rsmA, Ribosomal RNA small subunit methyltransferase A, Pseudomonas putida [Q88QT6]

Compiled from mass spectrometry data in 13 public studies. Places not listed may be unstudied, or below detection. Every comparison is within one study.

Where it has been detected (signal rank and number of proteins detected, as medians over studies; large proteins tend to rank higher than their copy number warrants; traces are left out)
- cultured cells; rank 960 of 1900 (13 studies, middle half 900 to 1100)

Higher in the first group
- Pseudomonas putida KT2440 CRISPRi strains engineered for isoprenol production | CRISPRi PP_0368+PP_0751+PP_4189 vs control strain | 2.4× (n=3)
- Pseudomonas putida KT2440 CRISPRi strains engineered for isoprenol production | CRISPRi PP_0368+PP_0812+PP_0814 vs control strain | 2.2× (n=3)
- Pseudomonas putida KT2440 CRISPRi strains engineered for isoprenol production | CRISPRi PP_0812+PP_0813+PP_4189 vs control strain | 2.4× (n=3)
- genome-reduced Pseudomonas putida KT2440 SEM1.4 cells grown on acetate minimal medium | gacA E197K and fabB L77P double mutant vs parental strain, both grown in 100 mM acetate | 1.7× (n=4)

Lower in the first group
- engineered Pseudomonas putida KT2440 strain 2162 cells | fleQ deletion vs parent strain | 2.1× (n=4)
- engineered Pseudomonas putida KT2440 strain 2162 cells | gacA deletion vs parent strain | 1.9× (n=4)
- Pseudomonas putida KT2440 wild-type strain cultures | acetate vs glucose as carbon source | 3.7× (n=3)